**HTH-type transcriptional regulator TreR (treR) in Escherichia coli [P36673]**

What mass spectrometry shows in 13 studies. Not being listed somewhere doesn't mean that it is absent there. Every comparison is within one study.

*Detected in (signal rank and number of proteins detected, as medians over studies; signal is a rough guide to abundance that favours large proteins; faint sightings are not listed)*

• cultured cells; rank 1200 of 2200 (10 studies, middle half 1100 to 1400)
• cultured cells (Escherichia coli with Escherichia virus T7); rank 1900 of 2700 (1 study)

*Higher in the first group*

• sdsR deletion vs wild type [Escherichia coli K-12 MG1655 cells grown in Gutnick minimal medium and nitrogen-starved for 24 h]: 1.3-fold (n=3)
• nitroxoline-resistant mutant M7 vs wild type [Escherichia coli ATCC 25922 grown to early stationary phase in Mueller-Hinton broth]: 1.6-fold (n=4)
• 5x rnpA49 amplification vs rnpA49 parent, both at 30 C [Escherichia coli K-12 MG1655 cultures]: 1.3-fold (n=2)
• 5x rnpA49 amplification vs rnpA49 parent, both at 40 C [Escherichia coli K-12 MG1655 cultures]: 1.6-fold (n=2)

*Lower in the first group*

• tolC ybjP double deletion vs wild type, exponential phase [Escherichia coli BW25113 cells grown in Mueller Hinton broth, exponential phase]: 1.7-fold (n=3)